Title: Protein composition of human carotid atherosclerotic plaques (rows 1–368 of 4427)

Carotid atherosclerotic plaques were removed from patients with recent symptoms of carotid artery disease. They were classed by eye as hard (fibrotic, considered stable), soft (lipid-rich, considered rupture-prone) or mixed, and this list pools all three types. Whole plaques were dissolved in trifluoroacetic acid, digested and measured by label-free mass spectrometry.

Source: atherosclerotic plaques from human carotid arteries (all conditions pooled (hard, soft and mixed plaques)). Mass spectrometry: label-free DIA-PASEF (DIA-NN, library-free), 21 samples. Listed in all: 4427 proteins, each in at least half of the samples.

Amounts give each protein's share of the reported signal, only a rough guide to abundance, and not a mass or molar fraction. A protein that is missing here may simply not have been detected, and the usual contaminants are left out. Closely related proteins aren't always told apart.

• Albumin (ALB): 1.9%
• Histone H2B type 1-K (H2BC12/H2BC4): 1.8%
• Mimecan (OGN): 1.1%
• Apolipoprotein B-100 (APOB): 1.1%
• Hemoglobin subunit beta (HBB): 0.95%
• Lumican (LUM): 0.94%
• Alpha-2-HS-glycoprotein (AHSG): 0.91%
• Vimentin (VIM): 0.88%
• Ferritin light chain (FTL): 0.87%
• Vitronectin (VTN): 0.86%
• Apolipoprotein A-I (APOA1): 0.74%
• Histone H4 (H4C1): 0.73%
• Alpha-1-antitrypsin (SERPINA1): 0.72%
• Immunoglobulin heavy constant gamma 1 (IGHG1): 0.71%
• Fibrinogen alpha chain (FGA): 0.71%
• Fibrinogen beta chain (FGB): 0.7%
• Collagen alpha-3(VI) chain (COL6A3): 0.7%
• Immunoglobulin heavy constant gamma 2 (IGHG2): 0.7%
• Immunoglobulin heavy constant mu (IGHM): 0.69%
• Complement C3 (C3): 0.68%
• Annexin A2 (ANXA2): 0.67%
• Haptoglobin (HP/HPR): 0.66%
• Complement component C9 (C9): 0.66%
• Serum amyloid P-component (APCS): 0.59%
• Fibrinogen gamma chain (FGG): 0.58%
• Prolargin (PRELP): 0.55%
• Immunoglobulin lambda constant 7 (IGLC7): 0.54%
• Protein S100-A4 (S100A4): 0.54%
• Actin, cytoplasmic 1 (ACTB/ACTG1): 0.53%
• Histone H2AX (H2AX/H2AC21): 0.51%
• Transgelin (TAGLN): 0.48%
• Galectin-1 (LGALS1): 0.48%
• Collagen alpha-2(I) chain (COL1A2): 0.48%
• Fibronectin (FN1): 0.47%
• Collagen alpha-2(VI) chain (COL6A2): 0.45%
• Complement C1q subcomponent subunit B (C1QB): 0.45%
• Immunoglobulin heavy constant gamma 4 (IGHG4): 0.44%
• Alpha-2-macroglobulin (A2M): 0.44%
• Apolipoprotein A-II (APOA2): 0.44%
• Biglycan (BGN): 0.43%
• EGF-containing fibulin-like extracellular matrix protein 1 (EFEMP1): 0.42%
• Glyceraldehyde-3-phosphate dehydrogenase (GAPDH): 0.41%
• Apolipoprotein A-IV (APOA4): 0.4%
• Transthyretin (TTR): 0.39%
• Histone H3.1 (H3C1/H3-3A/H3-7/…): 0.39%
• Osteopontin (SPP1): 0.38%
• Antithrombin-III (SERPINC1): 0.37%
• Filamin-A (FLNA): 0.37%
• Actin, cytoplasmic 2 (ACTG1): 0.35%
• Apolipoprotein D (APOD): 0.35%
• Immunoglobulin kappa constant (IGKC): 0.34%
• Transmembrane glycoprotein NMB (GPNMB): 0.34%
• Collagen alpha-1(I) chain (COL1A1): 0.34%
• Plasminogen (PLG): 0.34%
• Apolipoprotein E (APOE): 0.34%
• Alpha-enolase (ENO1): 0.34%
• Prosaposin (PSAP): 0.33%
• Serotransferrin (TF): 0.31%
• Immunoglobulin kappa variable 3-20 (IGKV3-20): 0.31%
• Inter-alpha-trypsin inhibitor heavy chain H2 (ITIH2): 0.3%
• L-lactate dehydrogenase A chain (LDHA): 0.29%
• Complement C4-A (C4A/C4B): 0.29%
• Pyruvate kinase PKM (PKM): 0.29%
• Filamin-C (FLNC): 0.29%
• Clusterin (CLU): 0.29%
• Serine protease HTRA1 (HTRA1): 0.29%
• Profilin-1 (PFN1): 0.29%
• Tropomyosin alpha-1 chain (TPM1): 0.29%
• Extracellular superoxide dismutase [Cu-Zn] (SOD3): 0.28%
• Tenascin (TNC): 0.28%
• Proto-oncogene tyrosine-protein kinase Src (SRC): 0.28%
• Protein S100-A6 (S100A6): 0.27%
• Prelamin-A/C (LMNA): 0.27%
• Ferritin heavy chain (FTH1): 0.27%
• Myosin light chain 6B (MYL6B/MYL6): 0.27%
• Tubulin alpha-1C chain (TUBA1C): 0.27%
• Fibromodulin (FMOD): 0.26%
• Hemoglobin subunit alpha (HBA1): 0.26%
• Lactadherin (MFGE8): 0.26%
• Immunoglobulin kappa variable 3-11 (IGKV3-11): 0.25%
• C4b-binding protein alpha chain (C4BPA): 0.25%
• Thrombospondin-1 (THBS1): 0.25%
• Myosin-9 (MYH9): 0.25%
• Heat shock protein beta-1 (HSPB1): 0.25%
• Versican core protein (VCAN): 0.25%
• Peptidyl-prolyl cis-trans isomerase A (PPIA): 0.25%
• Myosin-10 (MYH10): 0.24%
• Alpha-1-antichymotrypsin (SERPINA3): 0.24%
• Beta-2-glycoprotein 1 (APOH): 0.24%
• Immunoglobulin J chain (JCHAIN): 0.24%
• Kininogen-1 (KNG1): 0.24%
• Myosin-11 (MYH11): 0.24%
• Adenylyl cyclase-associated protein 1 (CAP1): 0.24%
• Lysozyme C (LYZ): 0.24%
• Complement component C7 (C7): 0.23%
• Amine oxidase [copper-containing] 3 (AOC3): 0.23%
• Histone H1.4 (H1-4/H1-3/H1-2): 0.23%
• Alpha-actinin-4 (ACTN4): 0.23%
• Myosin regulatory light polypeptide 9 (MYL9): 0.23%
• Peroxiredoxin-2 (PRDX2): 0.23%
• Complement C1q subcomponent subunit C (C1QC): 0.23%
• Collagen alpha-1(XIV) chain (COL14A1): 0.22%
• Carbonic anhydrase 1 (CA1): 0.22%
• Cathepsin D (CTSD): 0.22%
• Annexin A5 (ANXA5): 0.22%
• Alpha-1-acid glycoprotein 1 (ORM1): 0.22%
• CD5 antigen-like (CD5L): 0.22%
• Coagulation factor IX (F9): 0.21%
• Band 3 anion transport protein (SLC4A1): 0.21%
• Apolipoprotein M (APOM): 0.21%
• Complement factor H (CFH): 0.21%
• Periostin (POSTN): 0.2%
• Collagen alpha-1(VI) chain (COL6A1): 0.2%
• Annexin A6 (ANXA6): 0.2%
• Vinculin (VCL): 0.2%
• Ceruloplasmin (CP): 0.2%
• Immunoglobulin lambda-like polypeptide 5 (IGLL5): 0.2%
• Neuroblast differentiation-associated protein AHNAK (AHNAK): 0.2%
• All-trans-retinol dehydrogenase [NAD(+)] ADH1B (ADH1B): 0.2%
• Fibulin-5 (FBLN5): 0.2%
• Destrin (DSTN): 0.2%
• Protein-glutamine gamma-glutamyltransferase 2 (TGM2): 0.2%
• Collagen alpha-1(XVIII) chain (COL18A1): 0.19%
• Myosin light polypeptide 6 (MYL6): 0.19%
• Serum paraoxonase/arylesterase 1 (PON1): 0.19%
• Vitamin D-binding protein (GC): 0.19%
• Hemoglobin subunit delta (HBD): 0.19%
• Prothrombin (F2): 0.18%
• Immunoglobulin heavy constant alpha 1 (IGHA1): 0.18%
• Actin, aortic smooth muscle (ACTA2/ACTG2/ACTA1): 0.18%
• Collagen alpha-2(V) chain (COL5A2): 0.18%
• NADH-cytochrome b5 reductase 3 (CYB5R3): 0.18%
• Peptidyl-prolyl cis-trans isomerase B (PPIB): 0.17%
• Vitamin K-dependent protein S (PROS1): 0.17%
• Transgelin-2 (TAGLN2): 0.17%
• ATP synthase F(1) complex subunit beta, mitochondrial (ATP5F1B): 0.17%
• Transforming growth factor-beta-induced protein ig-h3 (TGFBI): 0.17%
• Nck-associated protein 1 (NCKAP1): 0.16%
• Collagen alpha-2(IV) chain (COL4A2): 0.16%
• Annexin A1 (ANXA1): 0.16%
• Immunoglobulin lambda constant 2 (IGLC2/IGLC3): 0.15%
• Phospholipid transfer protein (PLTP): 0.15%
• Collagen alpha-1(VIII) chain (COL8A1): 0.15%
• Hemopexin (HPX): 0.15%
• Tropomyosin alpha-3 chain (TPM3/TPM2/TPM1/…): 0.15%
• Plasma protease C1 inhibitor (SERPING1): 0.15%
• Endoplasmin (HSP90B1): 0.15%
• Matrix Gla protein (MGP): 0.15%
• Gelsolin (GSN): 0.15%
• Microfibril-associated glycoprotein 4 (MFAP4): 0.15%
• Asporin (ASPN): 0.14%
• Decorin (DCN): 0.14%
• Complement C5 (C5): 0.14%
• Peroxiredoxin-1 (PRDX1): 0.13%
• Tropomyosin alpha-4 chain (TPM4): 0.13%
• Histidine-rich glycoprotein (HRG): 0.13%
• Inter-alpha-trypsin inhibitor heavy chain H1 (ITIH1): 0.13%
• PDZ and LIM domain protein 7 (PDLIM7): 0.13%
• Ubiquitin-ribosomal protein eS31 fusion protein (RPS27A): 0.12%
• 6-phosphogluconate dehydrogenase, decarboxylating (PGD): 0.12%
• Cofilin-1 (CFL1): 0.12%
• Heparin cofactor 2 (SERPIND1): 0.12%
• Complement component C8 beta chain (C8B): 0.11%
• Heat shock 70 kDa protein 1A (HSPA1A/HSPA1B): 0.11%
• Periplakin (PPL): 0.11%, seen in 20 of 21
• Dermatopontin (DPT): 0.11%
• Ras-related protein Rap-1b (RAP1B/RAP1A): 0.11%
• ATP synthase F(1) complex subunit alpha, mitochondrial (ATP5F1A): 0.11%
• Cadherin-13 (CDH13): 0.11%
• Apolipoprotein C-I (APOC1): 0.11%
• Cathepsin B (CTSB): 0.11%
• Phosphoglycerate kinase 1 (PGK1): 0.11%
• Caveolae-associated protein 1 (CAVIN1): 0.11%
• Heat shock protein 75 kDa, mitochondrial (TRAP1): 0.11%
• Galectin-3-binding protein (LGALS3BP): 0.11%
• Galectin-3 (LGALS3): 0.11%
• 14-3-3 protein zeta/delta (YWHAZ): 0.11%
• Alpha-1B-glycoprotein (A1BG): 0.11%
• Collagen alpha-1(IV) chain (COL4A1): 0.11%
• Coagulation factor X (F10): 0.11%
• Cell division cycle 5-like protein (CDC5L): 0.1%
• Inter-alpha-trypsin inhibitor heavy chain H4 (ITIH4): 0.1%
• Tubulin beta chain (TUBB): 0.1%
• Chloride intracellular channel protein 1 (CLIC1): 0.1%
• Cysteine-rich protein 1 (CRIP1): 0.1%, seen in 15 of 21
• Coagulation factor XIII A chain (F13A1): 0.1%
• Nucleoside diphosphate kinase A (NME1/NME2): 0.1%
• Protein disulfide-isomerase (P4HB): 0.1%
• Calponin-1 (CNN1): 0.1%
• Parkinson disease protein 7 (PARK7): 0.099%
• Adipocyte enhancer-binding protein 1 (AEBP1): 0.099%
• Alpha-actinin-1 (ACTN1): 0.097%
• Endoplasmic reticulum chaperone BiP (HSPA5): 0.095%
• Pigment epithelium-derived factor (SERPINF1): 0.094%
• Myosin regulatory light chain 12B (MYL12B/MYL12A): 0.092%
• Metalloproteinase inhibitor 1 (TIMP1): 0.092%
• Caldesmon (CALD1): 0.091%
• Protein disulfide-isomerase A3 (PDIA3): 0.091%
• Tubulin beta-4A chain (TUBB4A/TUBB/TUBB4B/…): 0.09%
• Heat shock cognate 71 kDa protein (HSPA8): 0.09%
• Putative histone H2B type 2-C (H2BC20P/H2BC19P): 0.09%
• Heat shock protein HSP 90-alpha (HSP90AA1): 0.089%
• Glycogen phosphorylase, brain form (PYGB): 0.089%
• Tubulin alpha-4A chain (TUBA4A/TUBA1C): 0.089%
• Protein S100-A8 (S100A8): 0.089%
• Apoptosis inhibitor 5 (API5): 0.089%
• Serum paraoxonase/lactonase 3 (PON3): 0.088%
• Four and a half LIM domains protein 1 (FHL1): 0.087%
• Guanine nucleotide-binding protein G(i) subunit alpha-2 (GNAI2): 0.087%
• Talin-1 (TLN1): 0.086%
• Thrombospondin-2 (THBS2): 0.086%
• Protein S100-A9 (S100A9): 0.085%
• Superoxide dismutase [Mn], mitochondrial (SOD2): 0.084%
• Lipoma-preferred partner (LPP): 0.084%
• Actin-related protein 2/3 complex subunit 4 (ARPC4): 0.083%
• C4b-binding protein beta chain (C4BPB): 0.083%
• Fructose-bisphosphate aldolase A (ALDOA): 0.082%
• Elongation factor 1-alpha 1 (EEF1A1/EEF1A1P5): 0.081%
• Metalloproteinase inhibitor 3 (TIMP3): 0.08%
• Apolipoprotein(a) (LPA): 0.079%
• Collagen alpha-1(XII) chain (COL12A1): 0.079%
• LIM and SH3 domain protein 1 (LASP1): 0.079%
• Moesin (MSN): 0.078%
• PDZ and LIM domain protein 1 (PDLIM1): 0.078%
• Actin-related protein 2/3 complex subunit 3 (ARPC3): 0.075%
• Immunoglobulin lambda variable 1-51 (IGLV1-51): 0.075%
• Flavin reductase (NADPH) (BLVRB): 0.075%
• Lipopolysaccharide-binding protein (LBP): 0.075%
• Heat shock protein HSP 90-beta (HSP90AB1): 0.075%
• Cytosolic non-specific dipeptidase (CNDP2): 0.075%
• Collagen alpha-1(III) chain (COL3A1): 0.075%
• Plastin-2 (LCP1): 0.075%
• Ribonuclease inhibitor (RNH1): 0.073%
• Histone H1.0 (H1-0): 0.073%
• Secreted frizzled-related protein 3 (FRZB): 0.073%
• Mitochondrial 2-oxoglutarate/malate carrier protein (SLC25A11): 0.072%
• Cysteine-rich protein 2 (CRIP2): 0.072%
• Alcohol dehydrogenase class-3 (ADH5): 0.072%
• Basement membrane-specific heparan sulfate proteoglycan core protein (HSPG2): 0.072%
• Immunoglobulin heavy variable 3-23 (IGHV3-23): 0.072%
• Neutrophil defensin 1 (DEFA1/DEFA3): 0.07%
• Complement factor B (CFB): 0.07%
• 5'-3' exonuclease PLD3 (PLD3): 0.07%
• Protein AMBP (AMBP): 0.069%
• Fibulin-1 (FBLN1): 0.068%
• Laminin subunit alpha-5 (LAMA5): 0.067%
• Macrophage metalloelastase (MMP12): 0.067%
• Latent-transforming growth factor beta-binding protein 2 (LTBP2): 0.066%
• Phosphatidylethanolamine-binding protein 1 (PEBP1): 0.066%
• Ras GTPase-activating-like protein IQGAP1 (IQGAP1): 0.065%
• Ras-related protein Rab-10 (RAB10): 0.065%
• Ras suppressor protein 1 (RSU1): 0.065%
• Insulin-like growth factor-binding protein complex acid labile subunit (IGFALS): 0.065%
• Plasma kallikrein (KLKB1): 0.064%
• Complement C1q subcomponent subunit A (C1QA): 0.064%
• Transketolase (TKT): 0.064%
• ABC-type oligopeptide transporter ABCB9 (ABCB9): 0.064%, seen in 19 of 21
• Large ribosomal subunit protein uL30 (RPL7): 0.064%
• RUN and FYVE domain-containing protein 1 (RUFY1): 0.063%
• Mannosyl-oligosaccharide 1,2-alpha-mannosidase IC (MAN1C1): 0.063%, seen in 15 of 21
• Aldehyde dehydrogenase, mitochondrial (ALDH2): 0.063%
• L-lactate dehydrogenase B chain (LDHB): 0.062%
• Elongation factor 2 (EEF2): 0.062%
• Complement component C6 (C6): 0.062%
• Aggrecan core protein (ACAN): 0.062%
• Cystatin-B (CSTB): 0.062%
• Filamin-binding LIM protein 1 (FBLIM1): 0.061%
• Cysteine and glycine-rich protein 1 (CSRP1): 0.061%
• Peroxiredoxin-4 (PRDX4): 0.061%
• Adipocyte plasma membrane-associated protein (APMAP): 0.061%
• Secreted phosphoprotein 24 (SPP2): 0.061%
• Insulin-like growth factor-binding protein 7 (IGFBP7): 0.06%
• Large ribosomal subunit protein uL4 (RPL4): 0.06%
• Afamin (AFM): 0.06%
• Complement factor H-related protein 2 (CFHR2/CFHR1): 0.059%
• Ras-related C3 botulinum toxin substrate 1 (RAC1): 0.059%
• Carboxypeptidase B2 (CPB2): 0.059%
• Dihydropyrimidinase-related protein 3 (DPYSL3): 0.059%
• Vitamin K-dependent protein C (PROC): 0.058%
• Large ribosomal subunit protein eL6 (RPL6): 0.057%
• Dihydropyrimidinase-related protein 2 (DPYSL2): 0.057%
• Protein S100-A11 (S100A11): 0.057%
• Sushi, nidogen and EGF-like domain-containing protein 1 (SNED1): 0.057%
• HLA class II histocompatibility antigen, DR alpha chain (HLA-DRA): 0.056%
• Immunoglobulin heavy constant gamma 3 (IGHG3): 0.056%
• Glia-derived nexin (SERPINE2): 0.056%
• Integrin beta-1 (ITGB1): 0.056%
• N-acetylmuramoyl-L-alanine amidase (PGLYRP2): 0.055%
• Annexin A4 (ANXA4): 0.055%
• Transitional endoplasmic reticulum ATPase (VCP): 0.055%
• Tetranectin (CLEC3B): 0.055%
• Glutathione S-transferase omega-1 (GSTO1): 0.055%
• Small ribosomal subunit protein uS2 (RPSA): 0.055%
• Protein disulfide-isomerase A6 (PDIA6): 0.053%
• Fatty acid-binding protein 5 (FABP5): 0.053%
• Aldehyde dehydrogenase 1A1 (ALDH1A1): 0.053%
• Kallistatin (SERPINA4): 0.053%
• Angiogenin (ANG): 0.053%
• C-1-tetrahydrofolate synthase, cytoplasmic (MTHFD1): 0.052%
• UMP-CMP kinase (CMPK1): 0.052%
• Complement component C8 alpha chain (C8A): 0.052%
• Receptor-binding cancer antigen expressed on SiSo cells (EBAG9): 0.052%, seen in 18 of 21
• Plectin (PLEC): 0.052%
• Sushi repeat-containing protein SRPX (SRPX): 0.052%
• Histone H1.5 (H1-5): 0.051%
• Glutathione S-transferase P (GSTP1): 0.051%
• Non-selective voltage-gated ion channel VDAC1 (VDAC1): 0.051%
• Cathelicidin antimicrobial peptide (CAMP): 0.051%
• Thymidine phosphorylase (TYMP): 0.051%
• Small ribosomal subunit protein RACK1 (RACK1): 0.05%
• WD repeat-containing protein 1 (WDR1): 0.05%
• Plastin-3 (PLS3): 0.05%
• Small ribosomal subunit protein uS3 (RPS3): 0.05%
• Alpha-2-antiplasmin (SERPINF2): 0.049%
• NEDD8-conjugating enzyme Ubc12 (UBE2M): 0.049%
• Complement component C8 gamma chain (C8G): 0.049%
• Immunoglobulin kappa variable 1D-33 (IGKV1D-33/IGKV1-33): 0.048%, seen in 20 of 21
• Large ribosomal subunit protein uL23 (RPL23A): 0.048%
• Catalase (CAT): 0.048%
• Angiotensinogen (AGT): 0.048%
• Immunoglobulin kappa variable 4-1 (IGKV4-1): 0.048%
• CD44 antigen (CD44): 0.048%
• Ras-related protein R-Ras (RRAS): 0.047%
• Monocyte differentiation antigen CD14 (CD14): 0.047%
• Glucose-6-phosphate isomerase (GPI): 0.047%
• Ubiquitin-like modifier-activating enzyme 1 (UBA1): 0.047%
• Complement C4-B (C4B): 0.047%
• Actin-related protein 2/3 complex subunit 2 (ARPC2): 0.047%
• Immunoglobulin heavy variable 3-7 (IGHV3-7): 0.047%
• Myoferlin (MYOF): 0.047%
• Eukaryotic translation initiation factor 5A-1 (EIF5A/EIF5AL1): 0.047%
• Actin-related protein 2 (ACTR2): 0.046%
• Neurogenic locus notch homolog protein 3 (NOTCH3): 0.046%
• Large ribosomal subunit protein uL10 (RPLP0): 0.046%
• Small ribosomal subunit protein eS8 (RPS8): 0.046%
• Heterogeneous nuclear ribonucleoprotein K (HNRNPK): 0.046%
• T-complex protein 1 subunit theta (CCT8): 0.045%
• Cell division control protein 42 homolog (CDC42): 0.045%
• BTB/POZ domain-containing protein KCTD12 (KCTD12): 0.045%
• EH domain-containing protein 2 (EHD2): 0.045%
• Protein Z-dependent protease inhibitor (SERPINA10): 0.044%
• Transaldolase (TALDO1): 0.044%
• Macrophage migration inhibitory factor (MIF): 0.044%
• Glutathione peroxidase 3 (GPX3): 0.044%
• Clathrin heavy chain 1 (CLTC): 0.044%
• Coronin-1A (CORO1A): 0.044%
• Peroxiredoxin-6 (PRDX6): 0.044%
• Beta-actin-like protein 2 (ACTBL2): 0.044%
• Small ribosomal subunit protein uS15 (RPS13): 0.044%
• Fibulin-2 (FBLN2): 0.044%
• Calponin-3 (CNN3): 0.044%
• Leucine-rich alpha-2-glycoprotein (LRG1): 0.044%
• Heterogeneous nuclear ribonucleoproteins A2/B1 (HNRNPA2B1): 0.044%
• Prohibitin 1 (PHB1): 0.043%
• Large ribosomal subunit protein eL31 (RPL31): 0.043%
• Stomatin (STOM): 0.043%
• GTP-binding nuclear protein Ran (RAN): 0.043%
• Complement C1s subcomponent (C1S): 0.043%
• Myosin light chain 1/3, skeletal muscle isoform (MYL1): 0.043%
• Latent-transforming growth factor beta-binding protein 4 (LTBP4): 0.043%
• Calmodulin-1 (CALM1/CALM2/CALM3): 0.043%
• Ras-related protein Rab-11B (RAB11B): 0.043%
• Thioredoxin-dependent peroxide reductase, mitochondrial (PRDX3): 0.042%
• Sorbin and SH3 domain-containing protein 1 (SORBS1): 0.042%
• Non-selective voltage-gated ion channel VDAC2 (VDAC2): 0.042%
• Lysosome-associated membrane glycoprotein 1 (LAMP1): 0.042%
• Calreticulin (CALR): 0.042%
• Thymidine kinase 2, mitochondrial (TK2): 0.042%

Blood and plasma proteins rank high, including albumin, fibrinogen chains, immunoglobulins, complement components and haemoglobin, which reflects blood and plasma proteins that infiltrate or bleed into plaque tissue. Small leucine-rich proteoglycans such as mimecan, lumican, prolargin and biglycan sit near the top with collagen VI chains, and apolipoprotein B-100 marks the trapped low-density lipoprotein typical of atheroma. Because hard, soft and mixed plaques are pooled, the ranking is an average across plaque types of differing makeup.